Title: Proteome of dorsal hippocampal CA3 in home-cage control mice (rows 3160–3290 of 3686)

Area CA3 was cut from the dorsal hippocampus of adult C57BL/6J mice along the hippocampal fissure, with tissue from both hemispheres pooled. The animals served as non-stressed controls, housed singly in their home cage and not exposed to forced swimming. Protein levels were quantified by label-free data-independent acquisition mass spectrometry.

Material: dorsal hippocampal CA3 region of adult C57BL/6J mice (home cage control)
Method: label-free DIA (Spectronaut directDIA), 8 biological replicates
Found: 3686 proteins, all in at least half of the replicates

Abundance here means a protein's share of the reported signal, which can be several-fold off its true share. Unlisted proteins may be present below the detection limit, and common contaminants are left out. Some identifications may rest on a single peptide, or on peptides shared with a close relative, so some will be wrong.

{"rank": 3160, "gene": "Fam169a", "accession": "Q5XG69", "protein name": "Soluble lamin-associated protein of 75 kDa", "amount (ppm)": 12, "found in": "8/8"}
{"rank": 3161, "gene": "Sorl1", "accession": "O88307", "protein name": "Sortilin-related receptor", "amount (ppm)": 12, "found in": "8/8"}
{"rank": 3162, "gene": "Mrpl1", "accession": "Q99N96", "protein name": "Large ribosomal subunit protein uL1m", "amount (ppm)": 12, "found in": "8/8"}
{"rank": 3163, "gene": "Dkk3", "accession": "Q9QUN9", "protein name": "Dickkopf-related protein 3", "amount (ppm)": 12, "found in": "8/8"}
{"rank": 3164, "gene": "Ctbp2", "accession": "P56546", "protein name": "C-terminal-binding protein 2", "amount (ppm)": 12, "found in": "7/8"}
{"rank": 3165, "gene": "Dpp8", "accession": "Q80YA7", "protein name": "Dipeptidyl peptidase 8", "amount (ppm)": 12, "found in": "8/8"}
{"rank": 3166, "gene": "Arhgap23", "accession": "Q69ZH9", "protein name": "Rho GTPase-activating protein 23", "amount (ppm)": 12, "found in": "8/8"}
{"rank": 3167, "gene": "Dner", "accession": "Q8JZM4", "protein name": "Delta and Notch-like epidermal growth factor-related receptor", "amount (ppm)": 12, "found in": "8/8"}
{"rank": 3168, "gene": "Stard5", "accession": "Q9EPQ7", "protein name": "StAR-related lipid transfer protein 5", "amount (ppm)": 12, "found in": "8/8"}
{"rank": 3169, "gene": "Ap3b1", "accession": "Q9Z1T1", "protein name": "AP-3 complex subunit beta-1", "amount (ppm)": 12, "found in": "8/8"}
{"rank": 3170, "gene": "Unc5a", "accession": "Q8K1S4", "protein name": "Netrin receptor UNC5A", "amount (ppm)": 12, "found in": "8/8"}
{"rank": 3171, "gene": "Bola1", "accession": "Q9D8S9", "protein name": "BolA-like protein 1", "amount (ppm)": 12, "found in": "8/8"}
{"rank": 3172, "gene": "Slc9a7", "accession": "Q8BLV3", "protein name": "Sodium/hydrogen exchanger 7", "amount (ppm)": 12, "found in": "7/8"}
{"rank": 3173, "gene": "Adrm1", "accession": "Q9JKV1", "protein name": "Proteasomal ubiquitin receptor ADRM1", "amount (ppm)": 12, "found in": "8/8"}
{"rank": 3174, "gene": "Serpina3k", "accession": "P07759", "protein name": "Serine protease inhibitor A3K", "amount (ppm)": 12, "found in": "8/8"}
{"rank": 3175, "gene": "Rilpl1", "accession": "Q9JJC6", "protein name": "RILP-like protein 1", "amount (ppm)": 12, "found in": "8/8"}
{"rank": 3176, "gene": "Arhgdib", "accession": "Q61599", "protein name": "Rho GDP-dissociation inhibitor 2", "amount (ppm)": 12, "found in": "8/8"}
{"rank": 3177, "gene": "Cad", "accession": "B2RQC6", "protein name": "Multifunctional protein CAD", "amount (ppm)": 12, "found in": "8/8"}
{"rank": 3178, "gene": "Mipep", "accession": "A6H611", "protein name": "Mitochondrial intermediate peptidase", "amount (ppm)": 12, "found in": "8/8"}
{"rank": 3179, "gene": "Osbpl9", "accession": "A2A8Z1", "protein name": "Oxysterol-binding protein-related protein 9", "amount (ppm)": 12, "found in": "8/8"}
{"rank": 3180, "gene": "Jph3", "accession": "Q9ET77", "protein name": "Junctophilin-3", "amount (ppm)": 12, "found in": "8/8"}
{"rank": 3181, "gene": "Slc17a6", "accession": "Q8BLE7", "protein name": "Vesicular glutamate transporter 2", "amount (ppm)": 12, "found in": "7/8"}
{"rank": 3182, "gene": "Nrxn2", "accession": "E9Q7X7", "protein name": "Neurexin-2", "amount (ppm)": 12, "found in": "8/8"}
{"rank": 3183, "gene": "Txn2", "accession": "P97493", "protein name": "Thioredoxin, mitochondrial", "amount (ppm)": 12, "found in": "8/8"}
{"rank": 3184, "gene": "Coq5", "accession": "Q9CXI0", "protein name": "2-methoxy-6-polyprenyl-1,4-benzoquinol methylase, mitochondrial", "amount (ppm)": 12, "found in": "8/8"}
{"rank": 3185, "gene": "Thoc6", "accession": "Q5U4D9", "protein name": "THO complex subunit 6 homolog", "amount (ppm)": 12, "found in": "8/8"}
{"rank": 3186, "gene": "Surf1", "accession": "P09925", "protein name": "Surfeit locus protein 1", "amount (ppm)": 12, "found in": "7/8"}
{"rank": 3187, "gene": "Agap1", "accession": "Q8BXK8", "protein name": "Arf-GAP with GTPase, ANK repeat and PH domain-containing protein 1", "amount (ppm)": 12, "found in": "8/8"}
{"rank": 3188, "gene": "Mt3", "accession": "P28184", "protein name": "Metallothionein-3", "amount (ppm)": 12, "found in": "7/8"}
{"rank": 3189, "gene": "Dnajc16", "accession": "Q80TN4", "protein name": "DnaJ homolog subfamily C member 16", "amount (ppm)": 12, "found in": "8/8"}
{"rank": 3190, "gene": "Usp11", "accession": "Q99K46", "protein name": "Ubiquitin carboxyl-terminal hydrolase 11", "amount (ppm)": 12, "found in": "6/8"}
{"rank": 3191, "gene": "Eci2", "accession": "Q9WUR2", "protein name": "Enoyl-CoA delta isomerase 2", "amount (ppm)": 12, "found in": "8/8"}
{"rank": 3192, "gene": "Ago1", "accession": "Q8CJG1", "protein name": "Protein argonaute-1", "amount (ppm)": 12, "found in": "7/8"}
{"rank": 3193, "gene": "Bltp3b", "accession": "A2RSJ4", "protein name": "Bridge-like lipid transfer protein family member 3B", "amount (ppm)": 12, "found in": "8/8"}
{"rank": 3194, "gene": "Qrsl1", "accession": "Q9CZN8", "protein name": "Glutamyl-tRNA(Gln) amidotransferase subunit A, mitochondrial", "amount (ppm)": 12, "found in": "8/8"}
{"rank": 3195, "gene": "Ddc", "accession": "O88533", "protein name": "Aromatic-L-amino-acid decarboxylase", "amount (ppm)": 12, "found in": "8/8"}
{"rank": 3196, "gene": "Fnta", "accession": "Q61239", "protein name": "Protein farnesyltransferase/geranylgeranyltransferase type-1 subunit alpha", "amount (ppm)": 12, "found in": "8/8"}
{"rank": 3197, "gene": "Cacna2d2", "accession": "Q6PHS9", "protein name": "Voltage-dependent calcium channel subunit alpha-2/delta-2", "amount (ppm)": 12, "found in": "8/8"}
{"rank": 3198, "gene": "Dus3l", "accession": "Q91XI1", "protein name": "tRNA-dihydrouridine(47) synthase [NAD(P)(+)]-like", "amount (ppm)": 12, "found in": "7/8"}
{"rank": 3199, "gene": "Serpina1e", "accession": "Q00898", "protein name": "Alpha-1-antitrypsin 1-5", "amount (ppm)": 12, "found in": "7/8"}
{"rank": 3200, "gene": "Macroh2a2", "accession": "Q8CCK0", "protein name": "Core histone macro-H2A.2", "amount (ppm)": 12, "found in": "7/8"}
{"rank": 3201, "gene": "Asap2", "accession": "Q7SIG6", "protein name": "Arf-GAP with SH3 domain, ANK repeat and PH domain-containing protein 2", "amount (ppm)": 12, "found in": "8/8"}
{"rank": 3202, "gene": "Tmcc2", "accession": "Q80W04", "protein name": "Transmembrane and coiled-coil domains protein 2", "amount (ppm)": 11, "found in": "8/8"}
{"rank": 3203, "gene": "Oxsm", "accession": "Q9D404", "protein name": "3-oxoacyl-[acyl-carrier-protein] synthase, mitochondrial", "amount (ppm)": 11, "found in": "8/8"}
{"rank": 3204, "gene": "Q9CYS6", "accession": "Q9CYS6", "protein name": "Uncharacterized protein C2orf72 homolog", "amount (ppm)": 11, "found in": "8/8"}
{"rank": 3205, "gene": "Ache", "accession": "P21836", "protein name": "Acetylcholinesterase", "amount (ppm)": 11, "found in": "8/8"}
{"rank": 3206, "gene": "Plpp6", "accession": "Q9D4F2", "protein name": "Polyisoprenoid diphosphate/phosphate phosphohydrolase PLPP6", "amount (ppm)": 11, "found in": "8/8"}
{"rank": 3207, "gene": "Ubxn4", "accession": "Q8VCH8", "protein name": "UBX domain-containing protein 4", "amount (ppm)": 11, "found in": "8/8"}
{"rank": 3208, "gene": "Wnk2", "accession": "Q3UH66", "protein name": "Serine/threonine-protein kinase WNK2", "amount (ppm)": 11, "found in": "8/8"}
{"rank": 3209, "gene": "Slc4a3", "accession": "P16283", "protein name": "Anion exchange protein 3", "amount (ppm)": 11, "found in": "8/8"}
{"rank": 3210, "gene": "Anxa4", "accession": "P97429", "protein name": "Annexin A4", "amount (ppm)": 11, "found in": "8/8"}
{"rank": 3211, "gene": "Cops7b", "accession": "Q8BV13", "protein name": "COP9 signalosome complex subunit 7b", "amount (ppm)": 11, "found in": "8/8"}
{"rank": 3212, "gene": "Sec23b", "accession": "Q9D662", "protein name": "Protein transport protein Sec23B", "amount (ppm)": 11, "found in": "8/8"}
{"rank": 3213, "gene": "Uqcc1", "accession": "Q9CWU6", "protein name": "Ubiquinol-cytochrome c reductase complex assembly factor 1", "amount (ppm)": 11, "found in": "7/8"}
{"rank": 3214, "gene": "Fyttd1", "accession": "Q91Z49", "protein name": "UAP56-interacting factor", "amount (ppm)": 11, "found in": "7/8"}
{"rank": 3215, "gene": "Lipt2", "accession": "Q9D009", "protein name": "Octanoyl-[acyl-carrier-protein]:protein N-octanoyltransferase LIPT2, mitochondrial", "amount (ppm)": 11, "found in": "8/8"}
{"rank": 3216, "gene": "Ap3m1", "accession": "Q9JKC8", "protein name": "AP-3 complex subunit mu-1", "amount (ppm)": 11, "found in": "8/8"}
{"rank": 3217, "gene": "Smarcc2", "accession": "Q6PDG5", "protein name": "SWI/SNF complex subunit SMARCC2", "amount (ppm)": 11, "found in": "8/8"}
{"rank": 3218, "gene": "Fibcd1", "accession": "A2AV25", "protein name": "Fibrinogen C domain-containing protein 1", "amount (ppm)": 11, "found in": "8/8"}
{"rank": 3219, "gene": "Tial1", "accession": "P70318", "protein name": "Nucleolysin TIAR", "amount (ppm)": 11, "found in": "8/8"}
{"rank": 3220, "gene": "Sh3kbp1", "accession": "Q8R550", "protein name": "SH3 domain-containing kinase-binding protein 1", "amount (ppm)": 11, "found in": "8/8"}
{"rank": 3221, "gene": "Ralbp1", "accession": "Q62172", "protein name": "RalA-binding protein 1", "amount (ppm)": 11, "found in": "8/8"}
{"rank": 3222, "gene": "Dcakd", "accession": "Q8BHC4", "protein name": "Dephospho-CoA kinase domain-containing protein", "amount (ppm)": 11, "found in": "8/8"}
{"rank": 3223, "gene": "Pars2", "accession": "Q8CFI5", "protein name": "Probable proline--tRNA ligase, mitochondrial", "amount (ppm)": 11, "found in": "8/8"}
{"rank": 3224, "gene": "Ylpm1", "accession": "Q9R0I7", "protein name": "YLP motif-containing protein 1", "amount (ppm)": 11, "found in": "7/8"}
{"rank": 3225, "gene": "Unc5c", "accession": "O08747", "protein name": "Netrin receptor UNC5C", "amount (ppm)": 11, "found in": "7/8"}
{"rank": 3226, "gene": "Mms19", "accession": "Q9D071", "protein name": "MMS19 nucleotide excision repair protein homolog", "amount (ppm)": 11, "found in": "8/8"}
{"rank": 3227, "gene": "Arvcf", "accession": "P98203", "protein name": "Splicing regulator ARVCF", "amount (ppm)": 11, "found in": "8/8"}
{"rank": 3228, "gene": "Osbp2", "accession": "Q5QNQ6", "protein name": "Oxysterol-binding protein 2", "amount (ppm)": 11, "found in": "7/8"}
{"rank": 3229, "gene": "Acads", "accession": "Q07417", "protein name": "Short-chain specific acyl-CoA dehydrogenase, mitochondrial", "amount (ppm)": 11, "found in": "8/8"}
{"rank": 3230, "gene": "Gatad2b", "accession": "Q8VHR5", "protein name": "Transcriptional repressor p66-beta", "amount (ppm)": 11, "found in": "8/8"}
{"rank": 3231, "gene": "Abhd3", "accession": "Q91ZH7", "protein name": "Phospholipase ABHD3", "amount (ppm)": 11, "found in": "7/8"}
{"rank": 3232, "gene": "Akap10", "accession": "O88845", "protein name": "A-kinase anchor protein 10, mitochondrial", "amount (ppm)": 11, "found in": "8/8"}
{"rank": 3233, "gene": "Esyt1", "accession": "Q3U7R1", "protein name": "Extended synaptotagmin-1", "amount (ppm)": 11, "found in": "8/8"}
{"rank": 3234, "gene": "Ubash3b", "accession": "Q8BGG7", "protein name": "Ubiquitin-associated and SH3 domain-containing protein B", "amount (ppm)": 11, "found in": "7/8"}
{"rank": 3235, "gene": "Arhgap26", "accession": "Q6ZQ82", "protein name": "Rho GTPase-activating protein 26", "amount (ppm)": 11, "found in": "8/8"}
{"rank": 3236, "gene": "Rab11fip5", "accession": "Q8R361", "protein name": "Rab11 family-interacting protein 5", "amount (ppm)": 11, "found in": "8/8"}
{"rank": 3237, "gene": "Uros", "accession": "P51163", "protein name": "Uroporphyrinogen-III synthase", "amount (ppm)": 11, "found in": "8/8"}
{"rank": 3238, "gene": "Ehbp1", "accession": "Q69ZW3", "protein name": "EH domain-binding protein 1", "amount (ppm)": 11, "found in": "8/8"}
{"rank": 3239, "gene": "Cul4b", "accession": "A2A432", "protein name": "Cullin-4B", "amount (ppm)": 11, "found in": "8/8"}
{"rank": 3240, "gene": "Dkc1", "accession": "Q9ESX5", "protein name": "H/ACA ribonucleoprotein complex subunit DKC1", "amount (ppm)": 11, "found in": "8/8"}
{"rank": 3241, "gene": "Tcerg1", "accession": "Q8CGF7", "protein name": "Transcription elongation regulator 1", "amount (ppm)": 11, "found in": "8/8"}
{"rank": 3242, "gene": "Prune2", "accession": "Q52KR3", "protein name": "Protein prune homolog 2", "amount (ppm)": 11, "found in": "8/8"}
{"rank": 3243, "gene": "Elp4", "accession": "Q9ER73", "protein name": "Elongator complex protein 4", "amount (ppm)": 11, "found in": "8/8"}
{"rank": 3244, "gene": "Katnb1", "accession": "Q8BG40", "protein name": "Katanin p80 WD40 repeat-containing subunit B1", "amount (ppm)": 11, "found in": "8/8"}
{"rank": 3245, "gene": "Ppif", "accession": "Q99KR7", "protein name": "Peptidyl-prolyl cis-trans isomerase F, mitochondrial", "amount (ppm)": 11, "found in": "8/8"}
{"rank": 3246, "gene": "Ptprn2", "accession": "P80560", "protein name": "Receptor-type tyrosine-protein phosphatase N2", "amount (ppm)": 11, "found in": "8/8"}
{"rank": 3247, "gene": "Cpt2", "accession": "P52825", "protein name": "Carnitine O-palmitoyltransferase 2, mitochondrial", "amount (ppm)": 11, "found in": "8/8"}
{"rank": 3248, "gene": "Fto", "accession": "Q8BGW1", "protein name": "Alpha-ketoglutarate-dependent dioxygenase FTO", "amount (ppm)": 11, "found in": "8/8"}
{"rank": 3249, "gene": "Ddhd1", "accession": "Q80YA3", "protein name": "Phospholipase DDHD1", "amount (ppm)": 11, "found in": "8/8"}
{"rank": 3250, "gene": "Tbrg4", "accession": "Q91YM4", "protein name": "FAST kinase domain-containing protein 4", "amount (ppm)": 11, "found in": "8/8"}
{"rank": 3251, "gene": "Ngef", "accession": "Q8CHT1", "protein name": "Ephexin-1", "amount (ppm)": 11, "found in": "8/8"}
{"rank": 3252, "gene": "Slc4a1", "accession": "P04919", "protein name": "Band 3 anion transport protein", "amount (ppm)": 10, "found in": "8/8"}
{"rank": 3253, "gene": "Mrps27", "accession": "Q8BK72", "protein name": "Small ribosomal subunit protein mS27", "amount (ppm)": 10, "found in": "8/8"}
{"rank": 3254, "gene": "Cryzl2", "accession": "Q3UNZ8", "protein name": "Quinone oxidoreductase-like protein 2", "amount (ppm)": 10, "found in": "8/8"}
{"rank": 3255, "gene": "Rgs12", "accession": "Q8CGE9", "protein name": "Regulator of G-protein signaling 12", "amount (ppm)": 10, "found in": "7/8"}
{"rank": 3256, "gene": "Grik2", "accession": "P39087", "protein name": "Glutamate receptor ionotropic, kainate 2", "amount (ppm)": 10, "found in": "8/8"}
{"rank": 3257, "gene": "Mindy1", "accession": "Q76LS9", "protein name": "Ubiquitin carboxyl-terminal hydrolase MINDY-1", "amount (ppm)": 10, "found in": "7/8"}
{"rank": 3258, "gene": "Ppil1", "accession": "Q9D0W5", "protein name": "Peptidyl-prolyl cis-trans isomerase-like 1", "amount (ppm)": 10, "found in": "8/8"}
{"rank": 3259, "gene": "Ccdc93", "accession": "Q7TQK5", "protein name": "Coiled-coil domain-containing protein 93", "amount (ppm)": 10, "found in": "8/8"}
{"rank": 3260, "gene": "Pde4a", "accession": "O89084", "protein name": "3',5'-cyclic-AMP phosphodiesterase 4A", "amount (ppm)": 10, "found in": "8/8"}
{"rank": 3261, "gene": "Tab1", "accession": "Q8CF89", "protein name": "TGF-beta-activated kinase 1 and MAP3K7-binding protein 1", "amount (ppm)": 10, "found in": "8/8"}
{"rank": 3262, "gene": "As3mt", "accession": "Q91WU5", "protein name": "Arsenite methyltransferase", "amount (ppm)": 10, "found in": "8/8"}
{"rank": 3263, "gene": "Kif5a", "accession": "P33175", "protein name": "Kinesin heavy chain isoform 5A", "amount (ppm)": 10, "found in": "8/8"}
{"rank": 3264, "gene": "Trpv2", "accession": "Q9WTR1", "protein name": "Transient receptor potential cation channel subfamily V member 2", "amount (ppm)": 10, "found in": "8/8"}
{"rank": 3265, "gene": "Srrt", "accession": "Q99MR6", "protein name": "Serrate RNA effector molecule homolog", "amount (ppm)": 10, "found in": "8/8"}
{"rank": 3266, "gene": "Atl3", "accession": "Q91YH5", "protein name": "Atlastin-3", "amount (ppm)": 10, "found in": "8/8"}
{"rank": 3267, "gene": "Atg2b", "accession": "Q80XK6", "protein name": "Autophagy-related protein 2 homolog B", "amount (ppm)": 10, "found in": "8/8"}
{"rank": 3268, "gene": "Mug1", "accession": "P28665", "protein name": "Murinoglobulin-1", "amount (ppm)": 10, "found in": "7/8"}
{"rank": 3269, "gene": "Pip5k1a", "accession": "P70182", "protein name": "Phosphatidylinositol 4-phosphate 5-kinase type-1 alpha", "amount (ppm)": 10, "found in": "8/8"}
{"rank": 3270, "gene": "Arpc1b", "accession": "Q9WV32", "protein name": "Actin-related protein 2/3 complex subunit 1B", "amount (ppm)": 10, "found in": "7/8"}
{"rank": 3271, "gene": "Plxnc1", "accession": "Q9QZC2", "protein name": "Plexin-C1", "amount (ppm)": 10, "found in": "8/8"}
{"rank": 3272, "gene": "Chchd4", "accession": "Q8VEA4", "protein name": "Mitochondrial intermembrane space import and assembly protein 40", "amount (ppm)": 10, "found in": "8/8"}
{"rank": 3273, "gene": "Adgrb2", "accession": "Q8CGM1", "protein name": "Adhesion G protein-coupled receptor B2", "amount (ppm)": 10, "found in": "8/8"}
{"rank": 3274, "gene": "Atxn2", "accession": "O70305", "protein name": "Ataxin-2", "amount (ppm)": 10, "found in": "8/8"}
{"rank": 3275, "gene": "Smad4", "accession": "P97471", "protein name": "Mothers against decapentaplegic homolog 4", "amount (ppm)": 10, "found in": "8/8"}
{"rank": 3276, "gene": "Mvk", "accession": "Q9R008", "protein name": "Mevalonate kinase", "amount (ppm)": 10, "found in": "8/8"}
{"rank": 3277, "gene": "Rab11fip2", "accession": "G3XA57", "protein name": "Rab11 family-interacting protein 2", "amount (ppm)": 10, "found in": "8/8"}
{"rank": 3278, "gene": "Srp19", "accession": "Q9D7A6", "protein name": "Signal recognition particle 19 kDa protein", "amount (ppm)": 9.9, "found in": "8/8"}
{"rank": 3279, "gene": "Ndufaf5", "accession": "A2APY7", "protein name": "Arginine-hydroxylase NDUFAF5, mitochondrial", "amount (ppm)": 9.9, "found in": "6/8"}
{"rank": 3280, "gene": "Usp4", "accession": "P35123", "protein name": "Ubiquitin carboxyl-terminal hydrolase 4", "amount (ppm)": 9.9, "found in": "8/8"}
{"rank": 3281, "gene": "Uprt", "accession": "B1AVZ0", "protein name": "Uracil phosphoribosyltransferase homolog", "amount (ppm)": 9.9, "found in": "8/8"}
{"rank": 3282, "gene": "Acsl5", "accession": "Q8JZR0", "protein name": "Long-chain-fatty-acid--CoA ligase 5", "amount (ppm)": 9.9, "found in": "8/8"}
{"rank": 3283, "gene": "Meak7", "accession": "Q8K0P3", "protein name": "MTOR-associated protein MEAK7", "amount (ppm)": 9.9, "found in": "8/8"}
{"rank": 3284, "gene": "Aspscr1", "accession": "Q8VBT9", "protein name": "Tether containing UBX domain for GLUT4", "amount (ppm)": 9.8, "found in": "8/8"}
{"rank": 3285, "gene": "Vps39", "accession": "Q8R5L3", "protein name": "Vam6/Vps39-like protein", "amount (ppm)": 9.8, "found in": "8/8"}
{"rank": 3286, "gene": "Tbcc", "accession": "Q8VCN9", "protein name": "Tubulin-specific chaperone C", "amount (ppm)": 9.8, "found in": "8/8"}
{"rank": 3287, "gene": "Mta2", "accession": "Q9R190", "protein name": "Metastasis-associated protein MTA2", "amount (ppm)": 9.7, "found in": "8/8"}
{"rank": 3288, "gene": "Ankib1", "accession": "Q6ZPS6", "protein name": "Ankyrin repeat and IBR domain-containing protein 1", "amount (ppm)": 9.7, "found in": "7/8"}
{"rank": 3289, "gene": "Rtkn", "accession": "Q8C6B2", "protein name": "Rhotekin", "amount (ppm)": 9.7, "found in": "8/8"}
{"rank": 3290, "gene": "Gdpgp1", "accession": "Q3TLS3", "protein name": "GDP-D-glucose phosphorylase 1", "amount (ppm)": 9.7, "found in": "8/8"}